Rbm4 (RCG48334, isoform CRA_b), Rattus norvegicus [D4A1W5]

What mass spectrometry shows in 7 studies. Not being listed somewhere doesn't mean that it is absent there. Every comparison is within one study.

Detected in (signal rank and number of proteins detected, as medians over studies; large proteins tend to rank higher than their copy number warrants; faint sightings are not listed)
  INS-1 cells: no. 1900 of 5000 (1 study)
  neurointermediate lobe of pituitary: no. 2700 of 7800 (1 study)
  cortical neurons: no. 2100 of 4700 (1 study)
  cardiomyocytes: no. 2600 of 4000 (1 study)
  medial amygdala: no. 3100 of 4500 (1 study)
  heart: no. 4500 of 6700 (1 study)

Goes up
  membrane-enriched fraction of rat L6 myoblast cell line differentiated into myotubes; 3 days of differentiation vs undifferentiated myoblasts: 1.6× (n=3)
  membrane-enriched fraction of rat L6 myoblast cell line differentiated into myotubes; 7-day myotubes vs undifferentiated myoblasts: 1.8× (n=3)